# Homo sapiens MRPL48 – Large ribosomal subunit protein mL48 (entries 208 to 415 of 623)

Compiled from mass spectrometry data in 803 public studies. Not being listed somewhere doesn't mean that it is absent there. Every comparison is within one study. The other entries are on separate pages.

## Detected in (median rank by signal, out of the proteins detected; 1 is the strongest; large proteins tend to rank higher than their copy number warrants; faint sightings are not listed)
  cardiac organoids | #2500 of 5200 (2 studies)
  esophagus | #2700 of 5800 (3 studies, 1900 to 3600)
  2-cell embryo | #2700 of 6100 (1 study)
  NCI-H2030 cells | #2600 of 5600 (2 studies, 2400 to 2800)
  SK-N-SH cells (Homo sapiens with Japanese encephalitis virus) | #2000 of 3200 (1 study)
  left ventricle | #2800 of 6200 (3 studies, 2200 to 3700)
  RT-112 cells | #1800 of 2600 (1 study)
  iPSC-derived macrophages | #3000 of 7200 (2 studies, 2900 to 3100)
  skin-derived mast cells | #2200 of 4100 (1 study)
  OE19 cells | #2000 of 3200 (1 study)
  liver metastasis | #3000 of 7000 (1 study)
  urothelial tumoroids | #2200 of 3800 (1 study)
  urothelial tumor cells | #2200 of 3700 (1 study)
  ME-1 cells | #2700 of 5800 (1 study)
  HUVEC | #3100 of 7500 (4 studies, 2600 to 4600)
  myotubes | #2500 of 4800 (1 study)
  breast tumor | #2700 of 5700 (2 studies, 2000 to 3400)
  BT-474 cells | #2700 of 5800 (4 studies, 1800 to 3200)
  iPSC-derived midbrain dopaminergic neurons | #3000 of 6800 (2 studies, 2100 to 3800)
  C3A cells | #2100 of 3400 (1 study)
  A673 cells | #2800 of 5900 (2 studies, 2400 to 3100)
  HepAD38 cells | #2400 of 4400 (1 study)
  aortic smooth muscle cells | #2600 of 5300 (1 study)
  A549-ACE2 cells (Homo sapiens with Severe acute respiratory syndrome coronavirus 2) | #2700 of 5700 (3 studies, 2600 to 3100)
  OMM2.5 cells | #2100 of 3400 (1 study)
  induced pluripotent stem cells | #3200 of 7800 (13 studies, middle half 3000 to 3700)
  Huh7 cells (Homo sapiens with MERS coronavirus) | #3000 of 6900 (1 study)
  SK-N-BE(2) cells (Homo sapiens with Human alphaherpesvirus 3) | #2700 of 5600 (1 study)
  iPSC-derived cardioids | #2500 of 4600 (1 study)
  hepatic progenitor cells | #2100 of 3400 (1 study)
  neural stem cells | #3300 of 8400 (2 studies, 3100 to 3500)
  LUHMES cells | #2500 of 4700 (2 studies, 2400 to 2700)
  granulosa cells | #2100 of 3400 (1 study)
  brain organoids (Homo sapiens with Oropouche virus) | #2600 of 5200 (1 study)
  MEG-01 cells | #3100 of 7300 (2 studies, 2800 to 3400)
  iPSC-derived astrocytes (Homo sapiens with JC polyomavirus) | #3200 of 7600 (1 study)
  SK-N-SH cells | #2100 of 3300 (1 study)
  heart | #2400 of 4200 (1 study)
  IGROV1 cells | #2600 of 5200 (1 study)
  BT40 cells | #2500 of 4600 (1 study)
  MM.1S cells | #2800 of 5600 (8 studies, middle half 2200 to 3500)
  iPSC-derived endothelial cells | #3000 of 6700 (1 study)
  H441 cells | #3300 of 7700 (2 studies, 2700 to 3800)
  prefrontal cortex | #3400 of 8500 (1 study)
  COR-L24 cells | #3400 of 8500 (1 study)
  OE33 cells | #2500 of 4600 (2 studies)
  liver spheroids | #2900 of 5900 (1 study)
  stem cell-derived cerebral organoids | #2800 of 5600 (1 study)
  A375R cells | #2800 of 5600 (1 study)
  HEK293T cells (Homo sapiens with Severe acute respiratory syndrome coronavirus 2) | #2700 of 5200 (1 study)
  OCI-AML3 cells | #2700 of 5200 (2 studies, 2100 to 3300)
  kidney cortex | #2900 of 6200 (1 study)
  PLB-985 cells | #2900 of 5900 (1 study)
  HT-1080 cells | #3400 of 8200 (3 studies, 1800 to 3500)
  U2OS cells | #2900 of 5800 (12 studies, middle half 2100 to 3800)
  T cells | #2500 of 4400 (3 studies, 2500 to 2800)
  AML cells | #2900 of 5800 (4 studies, 2500 to 3300)
  HMy2.C1R cells | #3300 of 7700 (1 study)
  SK-MEL-2 cells | #3100 of 6600 (1 study)
  SK-N-SH cells (Homo sapiens with West Nile virus) | #2100 of 3200 (1 study)
  mammary epithelial and breast cancer cell lines | #2500 of 4300 (1 study)
  adipocytes | #2300 of 3700 (2 studies, 1800 to 2800)
  hepatic stellate cells | #3100 of 6400 (1 study)
  OVSAHO cells | #2700 of 5000 (1 study)
  MDA-MB-231 cells | #2900 of 5600 (22 studies, middle half 2600 to 3200)
  MDA-MB-468 cells | #3000 of 6200 (4 studies, 2700 to 4200)
  hematopoietic stem cells | #2300 of 3500 (1 study)
  A549-ACE2 cells | #2900 of 5700 (3 studies, 2700 to 3000)
  patient-derived glioblastoma cells | #2500 of 4100 (1 study)
  MDA-MB-231-LM2 cells | #2900 of 5600 (1 study)
  prostate cancer organoids | #3200 of 7100 (1 study)
  Capan-2 cells | #2700 of 4900 (1 study)
  mesenchymal stem cells | #2800 of 5100 (2 studies, 1300 to 4200)
  AsPC-1 cells | #2800 of 5300 (2 studies, 2600 to 3000)
  HK-2 cells | #2600 of 4600 (2 studies)
  SUM159PT cells | #2900 of 5600 (3 studies, 1200 to 3500)
  MO3.13 cells | #2200 of 3200 (1 study)
  IMR-32 cells | #2200 of 3200 (1 study)
  hepatocytes | #2800 of 5100 (3 studies, 2600 to 2800)
  neuroblastoma cells | #2400 of 3800 (1 study)
  colon goblet cells | #3200 of 6800 (1 study)
  THP-1 cells | #3000 of 5900 (12 studies, middle half 2800 to 3200)
  monocyte-derived mature dendritic cells | #2400 of 3900 (1 study)
  RPTEC/TERT1 cells | #2500 of 4000 (1 study)
  bone marrow stromal stem cells | #2400 of 3700 (1 study)
  monocyte-derived macrophages | #3000 of 5700 (5 studies, 1200 to 3800)
  143B cells | #2600 of 4500 (1 study)
  KURAMOCHI cells | #2800 of 5100 (1 study)
  EBC-1 cells | #3300 of 7100 (1 study)
  cerebral organoids | #3200 of 6800 (5 studies, 2700 to 4000)
  KGN cells | #2600 of 4600 (2 studies, 2600 to 2700)
  kidney tubules | #2800 of 5000 (1 study)
  SKOV3-IP1 cells | #3100 of 6300 (1 study)
  KG-1a cells | #3000 of 6000 (1 study)
  U937 cells | #2900 of 5400 (6 studies, 2500 to 3900)
  monocyte-derived mature dendritic cells (Homo sapiens with Human alphaherpesvirus 1) | #2500 of 3900 (1 study)
  TEX cells | #3200 of 6800 (1 study)
  AGS cells | #2900 of 5300 (3 studies, 2400 to 3600)
  ML-2 cells | #3000 of 5800 (1 study)
  kidney organoids | #2600 of 4200 (1 study)
  iPSC-derived cortical neurons | #2700 of 4600 (1 study)
  cholangiocytes | #3400 of 7500 (1 study)
  A2780 cells | #3400 of 7300 (3 studies, 2800 to 3700)
  mature monocyte-derived dendritic cells | #2500 of 3800 (1 study)
  MelJuSo cells | #2800 of 5000 (2 studies, 2200 to 3500)
  SK-OV-3 cells | #2800 of 4900 (2 studies, 2200 to 3400)
  HPAF-II cells | #2800 of 4900 (1 study)
  A431/CCKBR cells | #2400 of 3500 (1 study)
  SKM-1 cells | #3100 of 6000 (1 study)
  PC-3 cells | #3400 of 7200 (6 studies, 2800 to 4700)
  ES-2 cells | #2800 of 4800 (1 study)
  EOL-1 cells | #3100 of 5900 (1 study)
  U1 cells (Homo sapiens with Human immunodeficiency virus 1) | #3300 of 6400 (1 study)
  enteroids | #3200 of 6300 (1 study)
  CD34+ hematopoietic stem/progenitor cells | #3400 of 7000 (1 study)
  SK-HEP-1 cells | #2500 of 3600 (1 study)
  A375 cells | #3200 of 6100 (11 studies, middle half 2800 to 3600)
  colorectal adenoma | #3000 of 5200 (2 studies, 2500 to 3400)
  adrenal gland | #3400 of 6900 (2 studies, 3200 to 3700)
  KG-1 cells | #3200 of 6000 (1 study)
  right atrium | #3000 of 5200 (2 studies, 2900 to 3100)
  Kasumi-1 cells | #3000 of 5200 (2 studies, 2200 to 3800)
  VCaP cells | #3300 of 6300 (2 studies, 3200 to 3300)
  THP-1 macrophages | #3100 of 5500 (5 studies, 2000 to 3300)
  iPSC-derived microglia | #3400 of 6700 (2 studies, 2600 to 4200)
  heart left ventricle | #3400 of 6800 (2 studies, 3000 to 3800)
  H460 cells | #3300 of 6500 (1 study)
  HFF-1 cells (Homo sapiens with Human betaherpesvirus 5) | #3000 of 5100 (1 study)
  Panc-1 cells | #3400 of 6600 (5 studies, 2700 to 4100)
  SW1463 cells | #3800 of 8600 (1 study)
  OECM-1 cells | #3400 of 6700 (1 study)
  HAP1 cells | #3500 of 7200 (8 studies, middle half 3100 to 3800)
  skin fibroblasts | #3100 of 5700 (3 studies, 2700 to 3600)
  temporal artery | #2700 of 4200 (1 study)
  cancer-associated fibroblasts | #3400 of 6700 (2 studies, 3000 to 3900)
  SET-2 cells | #3200 of 5900 (1 study)
  jejunal mucosa | #3400 of 6400 (1 study)
  LGG275 astrocytoma cells | #3100 of 5300 (1 study)
  LX-2 cells | #3600 of 7300 (2 studies, 2500 to 4700)
  bile duct | #2900 of 4600 (1 study)
  giant cell tumor of bone cells | #3600 of 7000 (1 study)
  bladder cancer cell lines | #3000 of 4900 (1 study)
  left atrium | #3100 of 5300 (1 study)
  RKO cells | #3300 of 6100 (4 studies, 2400 to 4300)
  midbrain organoids | #3400 of 6300 (1 study)
  JeKo-1 cells | #3200 of 5500 (1 study)
  stem cell-derived cardiomyocyte aggregates | #2700 of 4000 (1 study)
  stem cell-derived islets | #2900 of 4700 (1 study)
  tonsil | #3000 of 5000 (1 study)
  endothelial cells | #2800 of 4300 (1 study)
  WaGa cells (Homo sapiens with Merkel cell polyomavirus) | #2800 of 4200 (1 study)
  SIG-M5 cells | #3300 of 5800 (1 study)
  osteosarcoma cells | #3600 of 7100 (1 study)
  UM-UC-3 cells | #3100 of 5200 (1 study)
  coronary artery endothelial cells | #3000 of 4800 (2 studies, 2800 to 3200)
  induced neurons | #3800 of 7600 (3 studies, 3000 to 3800)
  aortic endothelial cells | #3400 of 6100 (2 studies, 2300 to 4500)
  colorectal tumor | #3600 of 7000 (2 studies, 2700 to 4600)
  lymphoma cell lines | #4200 of 9100 (1 study)
  brain microvascular endothelial cells | #3100 of 5100 (4 studies, 2800 to 3700)
  kidney | #2700 of 3900 (3 studies, 1700 to 2900)
  gingival fibroblasts (Homo sapiens with Human alphaherpesvirus 1) | #3100 of 5200 (1 study)
  colon | #2900 of 4300 (3 studies, 760 to 3000)
  ARPE-19 cells | #4000 of 8300 (1 study)
  GSC456 glioblastoma stem cells | #3700 of 7000 (1 study)
  LP-1 cells | #4000 of 8100 (1 study)
  SD-1 cells | #3300 of 5700 (1 study)
  Huh7 xenograft tumor (Homo sapiens with Mus musculus) | #2900 of 4400 (1 study)
  embryoid bodies | #3800 of 7200 (1 study)
  acute myeloid leukemia cells | #2900 of 4300 (1 study)
  HFFF-TERT fibroblasts (Homo sapiens with Vaccinia virus) | #3700 of 6900 (2 studies, 3400 to 4000)
  OCI-Ly1 cells | #4000 of 7900 (1 study)
  BT-549 cells | #3700 of 7000 (3 studies, 2800 to 5100)
  lentoid bodies | #4200 of 8700 (1 study)
  HFF-1 cells | #3300 of 5400 (3 studies, 1800 to 4100)
  myocardium | #3500 of 6000 (1 study)
  NB4 cells | #3500 of 6000 (1 study)
  HUVEC-CS cells | #3500 of 5900 (1 study)
  HD-MB03 cells | #3000 of 4300 (2 studies, 2400 to 3500)
  transplanted colon organoids | #3100 of 4700 (1 study)
  naive pluripotent stem cells | #3000 of 4300 (1 study)
  KMS-34 cells | #3100 of 4700 (1 study)
  Ewing sarcoma cells | #3900 of 7300 (1 study)
  HPNE cells | #3200 of 4900 (1 study)
  NCI-H292 cells | #3500 of 6000 (1 study)
  EGI-1 cells | #3400 of 5800 (1 study)
  HFFF-TERT fibroblasts | #3800 of 6900 (2 studies, 3400 to 4100)
  A549 cells (Homo sapiens with Influenza B virus) | #3300 of 5300 (1 study)
  NCI-H660 cells | #4400 of 9500 (1 study)
  trophectoderm-like cells | #4200 of 8600 (1 study)
  RPE-1 cells | #3100 of 4600 (1 study)
  HEL92.1.7 cells | #3500 of 5800 (1 study)
  germinal vesicle oocytes | #3500 of 6000 (1 study)
  cultured breast cell line | #3800 of 6900 (1 study)
  peripheral blood AML blasts | #3400 of 5500 (1 study)
  umbilical vein endothelial cells | #3500 of 5900 (3 studies, 2700 to 4200)
  fibroblasts (Homo sapiens with human cytomegalovirus) | #3700 of 6600 (1 study)
  AC16 cells | #3700 of 6500 (2 studies, 2900 to 4400)
  intestinal organoid monolayers (Homo sapiens with microbial community) | #3700 of 6300 (1 study)
  MM6 cells | #3500 of 5900 (1 study)
  Merkel cell carcinoma xenograft tumor (Homo sapiens with Mus musculus) | #4700 of 11000 (1 study)
  NALM-6 cells | #4200 of 8100 (1 study)
  metastatic pancreatic ductal adenocarcinoma tumor | #3900 of 7000 (1 study)
  bone marrow mesenchymal stem cells | #3900 of 7100 (1 study)
  U251 cells | #3700 of 6500 (2 studies, 3400 to 4100)
  liver | #3400 of 5200 (10 studies, middle half 3100 to 3600)
  interventricular septum | #3400 of 5400 (1 study)
  urothelial cells | #4000 of 7500 (1 study)